Human plasma proteins captured by streptococcal C5a peptidase versus a GFP control bait (undiluted plasma)

C5a peptidase (ScpA) is a surface protease of group A Streptococcus that cleaves the complement anaphylatoxin C5a and so dampens neutrophil recruitment. The recombinant enzyme was immobilised on Strep-Tactin resin, incubated with undiluted pooled human plasma, and its eluted partners were compared with those of a tagged GFP control bait.

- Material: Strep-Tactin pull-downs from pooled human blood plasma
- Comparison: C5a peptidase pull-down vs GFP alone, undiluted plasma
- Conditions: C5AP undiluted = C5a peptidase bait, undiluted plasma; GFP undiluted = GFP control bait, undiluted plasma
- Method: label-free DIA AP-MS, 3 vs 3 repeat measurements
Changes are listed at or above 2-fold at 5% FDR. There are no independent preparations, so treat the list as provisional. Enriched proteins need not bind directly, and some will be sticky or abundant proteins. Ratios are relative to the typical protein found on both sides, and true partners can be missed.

Of 159 proteins tested, 51 were enriched.

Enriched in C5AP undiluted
- IGLV9-49, Immunoglobulin lambda variable 9-49	110×, 3/3 agree
- IGKV1-27, Immunoglobulin kappa variable 1-27	78×, 3/3 agree
- IGKV1-5, Immunoglobulin kappa variable 1-5	48×, 3/3 agree
- CFP, Properdin	36×, 3/3 agree
- IGHG1, Immunoglobulin heavy constant gamma 1	32×, 3/3 agree
- IGLV3-19, Immunoglobulin lambda variable 3-19	27×, 3/3 agree
- IGKV4-1, Immunoglobulin kappa variable 4-1	23×, 3/3 agree
- IGLV3-9, Immunoglobulin lambda variable 3-9	19×, 3/3 agree
- IGLV1-47, Immunoglobulin lambda variable 1-47	19×, 3/3 agree
- A0A0J9YY99, Ig-like domain-containing protein	18×, 3/3 agree
- IGLC7, Immunoglobulin lambda constant 7	16×, 3/3 agree
- IGKC, Immunoglobulin kappa constant	16×, 3/3 agree
- IGKV3D-11, Immunoglobulin kappa variable 3D-11	15×, 3/3 agree
- IGKV3D-20, Immunoglobulin kappa variable 3D-20	15×, 3/3 agree
- IGLL5, Immunoglobulin lambda-like polypeptide 5	15×, 3/3 agree
- IGKV3-20, Immunoglobulin kappa variable 3-20	12×, 3/3 agree
- IGHV5-51, Immunoglobulin heavy variable 5-51	12×, 3/3 agree
- IGKV1D-33, Immunoglobulin kappa variable 1D-33	12×, 3/3 agree
- C1QB, Complement C1q subcomponent subunit B	10×, 3/3 agree
- IGHG3, Immunoglobulin heavy constant gamma 3	10×, 3/3 agree
- C4A, Complement C4-A	9.2×, 3/3 agree
- IGLV3-10, Immunoglobulin lambda variable 3-10	8.6×, 3/3 agree
- IGHV2-70D, Immunoglobulin heavy variable 2-70D	8.5×, 3/3 agree
- IGHV1-2, Immunoglobulin heavy variable 1-2	8.4×, 3/3 agree
- IGHA1, Immunoglobulin heavy constant alpha 1	7.1×, 3/3 agree
- IGHV3-74, Immunoglobulin heavy variable 3-74	6.8×, 3/3 agree
- IGLC2, Immunoglobulin lambda constant 2	6.4×, 3/3 agree
- C3, Complement C3	6.4×, 3/3 agree
- IGLV3-27, Immunoglobulin lambda variable 3-27	6.4×, 3/3 agree
- IGLV1-51, Immunoglobulin lambda variable 1-51	6×, 3/3 agree
- IGHV3-7, Immunoglobulin heavy variable 3-7	5.7×, 3/3 agree
- C1S, Complement C1s subcomponent	5.4×, 3/3 agree
- IGKV3D-15, Immunoglobulin kappa variable 3D-15	5.3×, 3/3 agree
- IGHV3-49, Immunoglobulin heavy variable 3-49	4.8×, 3/3 agree
- C4B, Complement C4-B	3.7×, 3/3 agree
- C1R, Complement C1r subcomponent	3.6×, 3/3 agree
- C5, Complement C5	3.6×, 3/3 agree
- IGHV4-28, Immunoglobulin heavy variable 4-28	3.6×, 3/3 agree
- IGHV4-61, Immunoglobulin heavy variable 4-61	3.3×, 3/3 agree
- FBLN1, Fibulin-1	3.2×, 3/3 agree
- IGKV2-28, Immunoglobulin kappa variable 2-28	2.9×, 3/3 agree
- IGHG4, Immunoglobulin heavy constant gamma 4	2.8×, 3/3 agree
- C7, Complement component C7	2.8×, 3/3 agree
- C4BPA, C4b-binding protein alpha chain	2.3×, 3/3 agree
- IGHG2, Immunoglobulin heavy constant gamma 2	2.3×, 3/3 agree
- HSPA5, Endoplasmic reticulum chaperone BiP	2.2×, 3/3 agree

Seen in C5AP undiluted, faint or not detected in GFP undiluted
- IGHV3-43D, Immunoglobulin heavy variable 3-43D	3/3 replicates
- IGHV1-69D, Immunoglobulin heavy variable 1-69D	3/3 replicates
- A0A0G2JRQ6, Ig-like domain-containing protein	3/3 replicates
- IGLV6-57, Immunoglobulin lambda variable 6-57	3/3 replicates
- IGHA2, Immunoglobulin heavy constant alpha 2	3/3 replicates

The enriched set is overwhelmingly immunoglobulin, with IgG1 and many kappa and lambda variable regions, along with properdin, C1q, C4, C3 and C4b-binding protein. This pattern fits antibodies in pooled plasma recognising the streptococcal protein and recruiting complement, so many of these proteins are probably bound indirectly.